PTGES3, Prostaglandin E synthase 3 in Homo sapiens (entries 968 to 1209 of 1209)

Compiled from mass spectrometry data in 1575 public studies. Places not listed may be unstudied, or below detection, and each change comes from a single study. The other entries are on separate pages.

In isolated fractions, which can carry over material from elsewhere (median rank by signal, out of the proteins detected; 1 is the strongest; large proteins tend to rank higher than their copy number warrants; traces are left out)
- HL-60 cells, SMA-resistant membranes	no. 310 of 1400 (1 study)
- ascites, extracellular vesicles	no. 410 of 2400 (2 studies, 200 to 620)
- PANC-1 cells, culture medium	no. 450 of 2800 (1 study)
- JEG-3 cells, extracellular vesicles (Homo sapiens with Zika virus)	no. 350 of 1600 (1 study)
- kidney tubulointerstitium, extracellular matrix-enriched fraction	no. 340 of 1500 (1 study)
- HEK293T cells, mitochondria	no. 460 of 2800 (1 study)
- COLO 205 cells, culture medium	no. 420 of 2200 (1 study)
- brain microvascular endothelial cells, extracellular vesicles	no. 420 of 2200 (2 studies, 380 to 460)
- brain microvascular endothelial cells, culture medium	no. 370 of 1700 (1 study)
- MCF10A cells, extracellular vesicles	no. 350 of 1500 (2 studies, 230 to 470)
- THP-1 cells, culture medium	no. 400 of 2000 (1 study)
- HT-1197 cells, amyloid fraction	no. 350 of 1500 (1 study)
- U2OS cells, SDS-insoluble fraction	no. 290 of 1000 (1 study)
- H522 cells, culture medium	no. 320 of 1300 (1 study)
- HEK293F cells, microsomes	no. 540 of 3500 (1 study)
- H2228 cells, culture medium	no. 340 of 1300 (1 study)
- circulating angiogenic cells, culture medium	no. 310 of 1100 (1 study)
- neutrophils, cytosol	no. 370 of 1500 (1 study)
- MDA-MB-231 cells, culture medium	no. 520 of 3000 (1 study)
- MCF-7 cells, extracellular vesicles	no. 370 of 1500 (2 studies, 140 to 610)
- rhabdomyosarcoma cells, membranes	no. 650 of 4500 (1 study)
- iPSC-derived astrocytes, extracellular vesicles	no. 510 of 2700 (1 study)
- foreskin fibroblasts, cytoplasm	no. 750 of 5900 (1 study)
- HEK293T cells, FUS droplets	no. 480 of 2400 (1 study)
- Caco-2 cells, culture medium	no. 440 of 2000 (1 study)
- urine, extracellular vesicles	no. 410 of 1700 (1 study)
- RPE1 cells, DNA-protein cross-links	no. 470 of 2200 (1 study)
- WI-26 fibroblasts, culture medium	no. 450 of 2000 (1 study)
- pancreatic cancer cells, culture medium	no. 370 of 1300 (1 study)
- MDA-MB-231 cells, sheddome supernatant	no. 460 of 2100 (1 study)
- JEG-3 cells, extracellular vesicles	no. 410 of 1600 (1 study)
- MDA-MB-231 cells, membranes	no. 680 of 4300 (1 study)
- NCCIT cells, membranes	no. 610 of 3400 (1 study)
- HEK293T cells, extracellular vesicles	no. 490 of 2100 (3 studies, 460 to 1200)
- cerebral cortex, sarkosyl-insoluble fraction	no. 460 of 1800 (1 study)
- fibroblasts, cytosol	no. 840 of 6100 (1 study)
- RKO cells, culture medium	no. 510 of 2200 (1 study)
- HNSCC cell lines, culture medium	no. 590 of 3000 (1 study)
- HEK293F cells, sucrose cushion pellet	no. 490 of 2000 (1 study)
- fibroblasts, cytosol (Homo sapiens with Murine respirovirus)	no. 860 of 5900 (1 study)
- HT-29 cells, culture medium	no. 520 of 2200 (1 study)
- ARPE-19 cells, extracellular vesicles	no. 460 of 1700 (1 study)
- DOK cells, migrasomes	no. 560 of 2300 (1 study)
- glioblastoma cells, culture medium	no. 570 of 2400 (1 study)
- C91/PL cells, virions (Homo sapiens with Human T-lymphotropic virus 1)	no. 540 of 2100 (1 study)
- HT-29 cells, extracellular vesicles	no. 570 of 2300 (1 study)
- HCT116 cells, mitochondria	no. 620 of 2700 (1 study)
- U2OS cells, microtubule-enriched residue	no. 640 of 2800 (1 study)
- SK-N-AS cells, plasma membrane	no. 800 of 4400 (1 study)
- MIHA cells, extracellular vesicles	no. 520 of 1800 (1 study)
- MDA-MB-231 cells, nucleus	no. 860 of 4600 (1 study)
- U2OS cells, nucleus	no. 700 of 3100 (1 study)
- fetal cortex cerebroids, cellular CHAPS-soluble fraction	no. 660 of 2700 (1 study)
- HUVEC, culture medium	no. 730 of 3100 (1 study)
- angular gyrus, Sarkosyl-soluble fraction	no. 840 of 4000 (1 study)
- cerebral cortex, synaptoneurosomes	no. 970 of 5400 (1 study)
- BxPC-3 cells, culture medium	no. 680 of 2600 (1 study)
- pancreatic stellate cells, culture medium	no. 620 of 2100 (1 study)
- iPSC-derived astrocytes, culture medium	no. 770 of 3100 (1 study)
- SU-DHL-5 cells, chromatin	no. 800 of 3400 (1 study)
- HEK293 cells, culture medium	no. 690 of 2500 (1 study)
- PANC-1 cells, extracellular vesicles	no. 700 of 2500 (1 study)
- white matter, extracellular vesicles	no. 850 of 3500 (1 study)
- pancreatic cancer cell lines, culture medium	no. 790 of 2900 (2 studies, 460 to 1100)
- ASC52telo cells, extracellular vesicles	no. 950 of 3700 (1 study)
- KBM-7 cells, chromatin	no. 930 of 3200 (1 study)
- colorectal cancer cell lines, culture medium	no. 1000 of 4100 (1 study)
- colorectal cancer organoids, culture medium	no. 1000 of 3700 (1 study)
- retina, lysis buffer extract	no. 1100 of 4400 (1 study)
- spinal cord, synaptoneurosomes	no. 1300 of 5500 (1 study)
- HBEC34-KT cells, culture medium	no. 1300 of 5000 (1 study)
- lung cancer cell lines, culture medium	no. 1200 of 4100 (1 study)
- HEK293T cells, microsomes	no. 1600 of 6400 (1 study)
- IMR-90 cells, soluble fraction	no. 1900 of 7100 (1 study)
- angular gyrus, sarkosyl-insoluble fraction	no. 2200 of 7500 (1 study)

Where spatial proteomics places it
- cytosol	U2OS cells, NCI-H2009 cells, Flp-In 293 cells, HFFF2 cells, HEK293 cells, SGBS preadipocytes, THP-1 cells, HaCaT cells, A549 cells

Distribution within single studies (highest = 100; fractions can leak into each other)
- haematopoietic and lymphoid cancer cell lines 100, kidney cancer cell lines 74, large intestine cancer cell lines 72, urinary tract cancer cells 69, down to thyroid cancer cells 33
- RKO cells 100, HT-29 cells 71, induced pluripotent stem cells 51
- NB4 cells 100, ML-2 cells 88, HL-60 cells 87, THP-1 cells 79, down to SET-2 cells 17
- COR-L24 cells 100, TT cells 79, SU.86.86 cells 53, KYSE-270 cells 35
- MKN cells 100, NUGC cells 87, HFE cells 23
- vertebra 100, pelvis 93, skull 47
- stromal vascular fraction 100, white adipose tissue 73, adipocytes 41
- HuH-1 cells 100, HLE cells 70, PLC/PRF/5 cells 68, HuH-6 cells 57, down to SNU-387 cells 24
- A431 cells 100, K562 cells 71, MCF7 cells 70, NCI-H1975 cells 66, down to BLM cells 46
- Panc 10.05 cells 100, AsPC-1 cells 89, MIA PaCa-2 cells 56, HPAC cells 42, down to SW1990 cells 26
- HuH-1 cells 100, HLE cells 70, PLC/PRF/5 cells 67, Huh-6 cells 57, down to SNU-387 cells 24
- GIN28 cells membranes 100, astrocytes membranes 69, GIN8 cells membranes 63, GIN31 cells membranes 50
- PANC-1 cells 100, PANC-1 and stellate cell co-culture 84, pancreatic stellate cells 48
- PANC-1 cells 100, PANC-1 and stellate cell co-culture 83, pancreatic stellate cells 34
- reticulocytes 100, bone marrow reticulocytes 44, red blood cells 40
- fractions of neural stem cells: cytosol 100, whole 87, nucleus 35
- fractions of HEK293T cells: whole 100, microsomes 58, REEP5-positive ER membrane vesicles 41
- fractions of aorta: anion exchange early peak 100, anion exchange late peak 36, whole extract 18
- fractions of MDA-MB-231 cells: large extracellular vesicles 100, small extracellular vesicles 53, blebbisomes 36, motile vesicles 29

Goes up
- human A375 melanoma cells | gemcitabine (20 nM, 24 h) vs untreated | 1.8x (n=3)
- primary human brain astrocytes cultured from healthy cortical tissue | SARS-CoV-2 infection vs mock | 1.6x (n=3)
- primary human brain astrocytes cultured from healthy cortical tissue | HIV-1 and SARS-CoV-2 co-infection vs mock | 1.4x (n=3)
- primary B cells isolated from human peripheral blood and cultured | EBV infection (7 days) vs uninfected | 1.3x (n=3)
- chromatin fraction of human BLaER1 cells | 24 h after induction vs uninduced, both DMSO vehicle | 1.8x (n=3)
- high-abundance-protein-depleted serum from adult humans | COVID-19 patients vs healthy controls | 1.7x (n=7)
- surgically resected breast tissue from patients with triple-negative breast cancer | triple-negative breast tumor vs matched adjacent non-tumor tissue | 1.5x (n=9)
- human Calu-3 cells | SARS-CoV-2 infection (24 h) vs mock | 2.1x (n=3)
- formalin-fixed paraffin-embedded tissue from colorectal cancer patients | primary colorectal cancer tumour vs normal colon tissue | 1.5x (n=16)
- microdissected parenchymal regions of pancreas from pancreatic ductal adenocarcinoma patients | neoplastic parenchyma vs histologically healthy acinar parenchyma | 1.9x (n=9)
- crude chromatin fraction of human HEK293 cells | heat shock vs control | 3.6x (n=3)
- crude chromatin fraction of human HEK293 cells | heat shock followed by recovery vs control | 3.4x (n=3)
- day-12 induced neurons derived from human H9 embryonic stem cells | ATG12 knockout vs wild type | 1.7x (n=3)
- human induced pluripotent stem cells 201B7 vs human dermal fibroblasts HDF1388 in culture | iPSC 201B7 vs parental dermal fibroblasts | 2.2x (n=3)
- small extracellular vesicles from the supernatant of human iPSC-derived astrocytes | JC polyomavirus infection (day 14) vs mock infection | 1.7x (n=4)
- human NGN3-inducible iPSC-derived neurons (NGN3m line) differentiated in culture | day 1 vs day 0 of doxycycline-induced NGN3 differentiation | 1.6x (n=3)
- lysosomes isolated by Lyso-IP from human K562 CRISPRi cells (total lysosomal extract) | ATP6V1E1 knockdown vs non-targeting control | 1.3x (n=3)
- formalin-fixed paraffin-embedded pancreas tissue from people | acinar cell carcinoma vs normal | 1.8x (n=9)
- formalin-fixed paraffin-embedded pancreas tissue from people | pancreatoblastoma vs normal | 2x (n=9)
- formalin-fixed paraffin-embedded pancreas tissue from people | pancreatic ductal adenocarcinoma vs normal | 1.6x (n=9)
- human induced pluripotent stem cell-derived retinal pigment epithelium monolayers | 48 h after enzymatic dissociation vs undissociated monolayer | 1.4x (n=3)
- human WERI-RB1 retinoblastoma cells | etoposide-resistant WERI-ETOR vs parental WERI-RB1 | 1.6x (n=5)

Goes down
- human 22Rv1 prostate cancer cells expressing CRISPRi | PTGES3 CRISPRi knockdown vs control sgRNA | 2.9x (n=3)
- human A549 lung carcinoma cells (lysate) | actinomycin D + nutlin-3a vs untreated | 2.3x (n=3)
- primary human alveolar type 2 epithelial cells cultured in decellularized human lung slices (newly synthesized proteins) | day 13 vs day 7 of culture, cells from healthy lungs | 1.6x (n=5)
- extracellular vesicles isolated from human amniotic fluid | term vs second trimester gestation | 1.7x (n=6)
- human ASC/TERT1 adipose-derived mesenchymal stem cells carrying an empty vector | osteogenic induction for 14 days vs growth medium (day 0), mock control cells | 1.9x (n=3)
- human ASC/TERT1 adipose-derived mesenchymal stem cells carrying a control shRNA vector | osteogenic induction for 14 days vs growth medium (day 0), control shRNA cells | 1.8x (n=3)
- human bone marrow-derived mesenchymal stromal cells expanded in culture | adipogenic differentiation (14 days) vs undifferentiated | 3.1x (n=5)
- human bone marrow reticulocytes vs human circulating reticulocytes isolated from peripheral blood | bone marrow (immature) reticulocytes vs circulating reticulocytes | 2.3x (n=4)
- brain tissue from human donors | c9+FTLD-TDP vs healthy control | 2.3x (n=10)
- human cerebral organoids derived from stem cells | day 25 vs day 0 of differentiation | 1.6x (n=4)
- human cerebral organoids derived from stem cells | day 43 vs day 0 of differentiation | 1.5x (n=4)
- human cerebral organoids derived from stem cells | day 70 vs day 0 of differentiation | 1.6x (n=4)
- human cerebral organoids derived from stem cells | day 120 vs day 0 of differentiation | 1.5x (n=4)
- secreted proteins in conditioned medium of cultured human cells | STM METTL3 inhibitor vs DMSO | 1.5x (n=4)
- cultured human cells | STM METTL3 inhibitor vs DMSO | 1.7x (n=4)
- embryoid bodies differentiated from human hi12 iPSCs vs human hi12 induced pluripotent stem cells | embryoid bodies vs iPSCs | 1.3x (n=3)
- esophageal biopsies from humans | Barrett's esophagus vs normal esophagus | 1.6x (n=5)
- frontal cortex tissue homogenates from human donors | Alzheimer's disease (Braak 4-6) vs non-demented controls (Braak 0-3) | 1.8x (n=30)
- frontal cortex tissue homogenates from human donors | cerebral amyloid angiopathy vs non-demented controls (Braak 0-3) | 2x (n=5)
- human HCT116 colorectal cancer cells | CSC-enriched spheroids in serum-free 3D culture vs adherent parental cells in serum-containing medium | 2.6x (n=3)
- human HEK293T cells | MG132 vs DMSO in cysteine-free medium | 1.6x (n=4)
- human induced pluripotent stem cells undergoing hepatogenic differentiation | day 12 of hepatogenic differentiation vs day 0 undifferentiated | 2.5x (n=4)
- human induced pluripotent stem cells undergoing hepatogenic differentiation | day 12 of HC3X differentiation vs day 0 undifferentiated | 2.7x (n=4)
- human induced pluripotent stem cells undergoing hepatogenic differentiation | day 20 of HC3X differentiation vs day 0 undifferentiated | 3.4x (n=4)
- human HFFF-TERT fibroblasts | MG132 (from 2 h after infection) vs no MG132, in vaccinia virus infection at 12 h | 1.3x (n=3)
- immortalized human gingival keratinocyte HGEK-16 cells | HK83 Δtle5 Δglh vs wild-type HK83, both with A. actinomycetemcomitans JP2 | 1.6x (n=6)
- human HT-29 colorectal adenocarcinoma cells | 50 µM mitragynine (24 h) vs DMSO vehicle | 3.3x (n=5)
- human hTERT RPE-1 retinal pigment epithelial cells | ionizing radiation-induced senescence vs proliferating cells | 1.9x (n=4)
- induced hepatocytes differentiated from human iPSCs in culture vs human induced pluripotent stem cells | induced hepatocytes vs iPSCs, both control | 2.6x (n=5)
- human hiPSC-derived Ngn2-induced neurons vs human hiPSCs | Ngn2-induced neurons (18 days) vs hiPSCs | 5.1x (n=2)
- H9 human embryonic stem cells differentiating into induced neurons by NGN2 induction | day 6 vs day 0 of neuronal differentiation | 1.6x (n=2)
- H9 human embryonic stem cells differentiating into induced neurons by NGN2 induction | day 8 vs day 0 of neuronal differentiation | 1.4x (n=2)
- H9 human embryonic stem cells differentiating into induced neurons by NGN2 induction | day 10 vs day 0 of neuronal differentiation | 1.5x (n=2)
- H9 human embryonic stem cells differentiating into induced neurons by NGN2 induction | day 12 vs day 0 of neuronal differentiation | 1.3x (n=2)
- human iPSC-derived NGN2-induced glial-free excitatory neurons (igNeurons) differentiated from iPSCs | day 40 neurons vs undifferentiated iPSCs | 1.7x (n=3)
- human induced pluripotent stem cells differentiated into keratinocytes in culture | day 17 of differentiation vs day 0 | 1.9x (n=5)
- human NGN3-inducible iPSC-derived neurons (NGN3m line) differentiated in culture | day 5 vs day 3 of doxycycline-induced NGN3 differentiation | 2x (n=3)
- human Ff-I01 iPSCs differentiated into hepatocyte-like cells in 2D culture | day 7 of differentiation vs day 0 iPSCs | 2x (n=3)
- human Ff-I01 iPSCs differentiated into hepatocyte-like cells in 2D culture | day 9 of differentiation vs day 0 iPSCs | 2.1x (n=3)
- human Ff-I01 iPSCs differentiated into hepatocyte-like cells in 2D culture | day 11 of differentiation vs day 0 iPSCs | 2.8x (n=3)
- human Ff-I01 iPSCs differentiated into hepatocyte-like cells in 2D culture | day 13 of differentiation vs day 0 iPSCs | 3.8x (n=3); this study has 2 more such comparisons
- human K562 cells with SNORD127 gene inactivated | PMA vs untreated, in SNORD127-inactivated cells | 1.7x (n=3)
- human K562 cells with SNORD98 gene inactivated | PMA vs untreated, in SNORD98-inactivated cells | 1.7x (n=4)
- human LUHMES cells differentiated towards neurons in culture | day 15 of differentiation vs day 0, wild type | 1.6x (n=3)
- human MDA-MB-231 breast cancer cells | palbociclib (7 days) vs DMSO, in serum-containing medium | 1.5x (n=2)
- human MDA-MB-231 breast cancer cells | palbociclib (7 days) vs DMSO, serum-free medium for the last 24 h | 1.3x (n=3)
- human MEL202 uveal melanoma cells with SF3B1 R625G mutation | talazoparib (50 nM, 48 h) vs DMSO | 1.3x (n=3)
- extracellular vesicles secreted by human MOLM-14 acute myeloid leukemia cells | 100 nM crenolanib vs DMSO control | 1.4x (n=3)
- extracellular vesicles secreted by human MOLM-14 acute myeloid leukemia cells | 10 nM crenolanib plus 50 nM HPI-1 vs DMSO control | 1.4x (n=3)
- human high-grade serous ovarian cancer cells | BCL2 inhibitor (72 h) vs DMSO | 1.7x (n=3)
- human high-grade serous ovarian cancer cells | MEK inhibitor (72 h) vs DMSO | 1.6x (n=3)
- human erythrocytes isolated from peripheral blood vs human circulating reticulocytes isolated from peripheral blood | erythrocytes vs circulating reticulocytes | 2.4x (n=4)
- human ReNcell neural stem cells differentiated into neurons | day 18 vs day 0 of neuronal induction, 2D culture | 1.5x (n=2)
- in vitro differentiated human SGBS adipocytes | 10 µM TBBPS vs DMSO (4 days) | 1.5x (n=4)
- human SH-SY5Y neuroblastoma cells | retinoic acid in 10% FBS for 6 days vs undifferentiated | 1.7x (n=3)
- human SH-SY5Y neuroblastoma cells | retinoic acid then retinoic acid plus TPA in 10% FBS for 6 days vs undifferentiated | 1.6x (n=3)
- full-thickness skin biopsies from leg wounds of healthy older adults | 2 days after wounding vs 1 day after wounding | 1.3x (n=14)
- formalin-fixed paraffin-embedded testis biopsies from men with azoospermia | Sertoli cell only syndrome vs obstructive azoospermia with normal spermatogenesis | 1.6x (n=9)
- human THP-1 cells | Semliki Forest virus infection vs mock | 1.5x (n=4)
- culture supernatant of human THP-1 cells | TNF plus cycloheximide (24 h) vs before treatment | 2.1x (n=4)
- PMA-differentiated human THP-1 macrophages vs human THP-1 cells | PMA-differentiated M0 macrophages vs undifferentiated THP-1 monocytes | 2.1x (n=3)
- human U1 promonocytic cells latently infected with HIV-1 | DON plus prostratin vs untreated | 1.4x (n=3)
- human U251 glioblastoma cells under continuous temozolomide treatment | temozolomide for 3 days vs untreated | 1.7x (n=5)
- human U251 glioblastoma cells under continuous temozolomide treatment | temozolomide for 6 days vs untreated | 2.4x (n=5)
- human WaGa Merkel cell carcinoma cells | TA shRNA knockdown vs no knockdown, both with doxycycline for 9 days | 1.7x (n=3)

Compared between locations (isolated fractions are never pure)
- Homo sapiens | embryonal carcinoma cells vs foreskin fibroblasts | 1.9x higher (n=3)
- Homo sapiens | primary adipocytes vs stromal vascular fraction | 2.3x lower (n=7)
- guanidine-HCl extracts of thoracic aortic aneurysm tissue from patients | anion exchange early peak vs protein extract | 5.6x higher (n=3)
- guanidine-HCl extracts of thoracic aortic aneurysm tissue from patients | anion exchange late peak vs early peak | 2.3x lower (n=3)
- guanidine-HCl extracts of thoracic aortic aneurysm tissue from patients | anion exchange late peak vs protein extract | 2.2x higher (n=4)
- extracellular vesicles isolated by density gradient from postmortem brain tissue of individuals with Alzheimer's disease | density fraction 4 (endo-lysosomal-enriched EVs) vs fraction 1 (plasma membrane-enriched EVs) | 3.1x higher (n=8)
- extracellular vesicles isolated by density gradient from postmortem brain tissue of individuals with Alzheimer's disease | density fraction 8 vs fraction 1 | 2.8x higher (n=5)
- Homo sapiens culture medium | CAF secretome vs colorectal cancer cell secretome | 1.3x lower (n=9)
- Homo sapiens CD4+ T cells | nucleus vs cytosol, resting cells | 4.9x lower (n=3)
- Homo sapiens CD4+ T cells | membrane/organelle fraction vs cytosol, resting cells | 2.3x lower (n=3)
- cortical brain tissue of healthy adult humans | isolated cerebral vessels vs bulk cortical tissue | 3.2x lower (n=4)
- Homo sapiens cultured cells | nucleus vs cytoplasm in mock-infected cells | 6.2x lower (n=4)
- laser-microdissected epithelial cells from human fallopian tube lesions and high-grade serous carcinoma | FOXJ1-positive vs FOXJ1-negative epithelium | 1.6x higher (n=25)
- Homo sapiens | fibroblasts vs embryonic stem cells | 3.3x lower (n=3)
- laser-capture microdissected formalin-fixed lung tissue from humans | fibroblastic foci vs IPF alveoli | 4.3x higher (n=12)
- Homo sapiens | foreskin fibroblasts vs H9 embryonic stem cells | 1.5x lower (n=3)
- Homo sapiens | foreskin fibroblasts vs HS980 embryonic stem cells | 1.5x lower (n=3)
- Homo sapiens foreskin fibroblasts | nuclear vs cytoplasmic fraction, mock-infected | 6.9x lower (n=3)
- Homo sapiens plasma membrane | HBMEC/ciB vs hCMEC/D3 plasma membrane | 1.7x higher (n=3)
- Homo sapiens HEK293F cells | nuclear fraction vs cytoplasmic fraction | 9.6x lower (n=4)
- human HEK293T cells expressing cleavable epitope-tagged REEP5 | microsomes vs cell lysate | 1.8x lower (n=3)
- Homo sapiens | HT-29 cells vs iPSCs | 1.4x higher (n=3)
- extracellular vesicles from conditioned medium of human Jurkat cells | 100,000 g pellet vs 10,000 g pellet | 1.7x higher (n=3)
- Homo sapiens | KURAMOCHI vs OVSAHO cells | 1.9x lower (n=6)
- extracellular vesicles from human MDA-MB-231 breast cancer cells | MoVes vs small EVs | 1.7x lower (n=3)
- human neural stem cells | nucleus vs whole cell input | 2.3x lower (n=4)
- human neural stem cells | nucleus vs cytosol | 2.7x lower (n=4)
- Homo sapiens | regulatory T cells vs conventional CD4+ T cells | 1.6x higher (n=3)
- Homo sapiens | RKO cells vs iPSCs | 2x higher (n=3)
- Homo sapiens | skull vs pelvis | 2x lower (n=15)
- Homo sapiens | skull vs vertebra | 1.9x lower (n=15)
- human SW480 colorectal cancer cells | small extracellular vesicles vs cell lysate | 3.5x lower (n=3)
- human SW480 colorectal cancer cells | large extracellular vesicles vs cell lysate | 2.4x lower (n=3)
- human SW480 colorectal cancer cells | small membrane-bound remnants vs cell lysate | 1.7x lower (n=3)
- human SW620 colorectal cancer cells | small extracellular vesicles vs cell lysate | 3.1x lower (n=3)
- human SW620 colorectal cancer cells | large extracellular vesicles vs cell lysate | 2.4x lower (n=3)
- human SW620 colorectal cancer cells | small membrane-bound remnants vs cell lysate | 2.2x lower (n=3)

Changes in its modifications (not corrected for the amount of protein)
- K33 acetylation (Q15185): human HAP1 cells | HDAC3 knockout with catalytically inactive HDAC3 vs wild type | 1.4x higher (n=3)
- S113 phosphorylation (Q15185): mononuclear cells from acute myeloid leukemia patient blood, snap-frozen | overnight delay vs direct processing, both snap-frozen | 1.9x lower (n=2)
- S113 phosphorylation (Q15185): human retinal pigment epithelial cells | okadaic acid vs untreated | 1.3x lower (n=3)
- S113 phosphorylation (Q15185): differentiated human SGBS adipocytes at day 12 | 2 µM rosiglitazone vs solvent control | 2.8x higher (n=4)
- S113 phosphorylation (Q15185): differentiated human SGBS adipocytes at day 12 vs human SGBS preadipocytes | differentiated adipocytes (solvent) vs preadipocytes | 2.6x lower (n=4)
- S113 phosphorylation (Q15185): human pluripotent stem cells differentiating into cerebral organoids | 4 days vs 0 min of differentiation | 1.4x higher (n=4)
- S118 phosphorylation (Q15185): differentiated human SGBS adipocytes at day 12 | 2 µM rosiglitazone vs solvent control | 2.8x higher (n=4)
- S124 phosphorylation (Q15185): differentiated human SGBS adipocytes at day 12 | 2 µM rosiglitazone vs solvent control | 1.6x higher (n=4)
- S148 phosphorylation (Q15185): mononuclear cells from acute myeloid leukemia patient blood, snap-frozen | overnight delay vs direct processing, both snap-frozen | 4.8x lower (n=2)
- S148 phosphorylation (Q15185): differentiated human SGBS adipocytes at day 12 | 2 µM rosiglitazone vs solvent control | 1.7x higher (n=4)
- S148 phosphorylation (Q15185): differentiated human SGBS adipocytes at day 12 vs human SGBS preadipocytes | differentiated adipocytes (solvent) vs preadipocytes | 1.6x lower (n=4)
- S148 phosphorylation (Q15185): human SW837 colorectal cancer cells | MRTX1257 (24 h) vs DMSO | 1.5x higher (n=4)
- S151 phosphorylation (Q15185): mononuclear cells from acute myeloid leukemia patient blood, snap-frozen | overnight delay vs direct processing, both snap-frozen | 4.3x lower (n=2)
- S151 phosphorylation (Q15185): differentiated human SGBS adipocytes at day 12 | 2 µM rosiglitazone vs solvent control | 1.7x higher (n=4)
- S151 phosphorylation (Q15185): differentiated human SGBS adipocytes at day 12 vs human SGBS preadipocytes | differentiated adipocytes (solvent) vs preadipocytes | 1.5x lower (n=4)
- S151 phosphorylation (Q15185): human SW837 colorectal cancer cells | MRTX1257 (24 h) vs DMSO | 1.4x higher (n=4)
- S44 phosphorylation (Q15185): human cardiac myocytes (HCM) in culture | 10% serum (10 min) vs untreated | 2.2x lower (n=4)
- S5 phosphorylation (Q15185): human BL-2 Burkitt lymphoma cells | 30 min anti-IgM stimulation vs unstimulated, both with DMSO solvent | 1.8x higher (n=2)
- S85 phosphorylation (Q15185): human BT-474 cells | 10% serum (10 min) vs untreated | 3.8x higher (n=4)
- S85 phosphorylation (Q15185): human MM.1S multiple myeloma cells | 18 nM carfilzomib (24 h) vs DMSO | 11x higher (n=3)
- S85 phosphorylation (Q15185): human retinal pigment epithelial cells | USP7 inhibitor (2 h) vs untreated | 1.4x higher (n=3)
- S85 phosphorylation (Q15185): human retinal pigment epithelial cells | USP7 inhibitor (4 h) vs untreated | 2.3x higher (n=2)
- S85 phosphorylation (Q15185): human retinal pigment epithelial cells | okadaic acid vs untreated | 1.4x higher (n=3)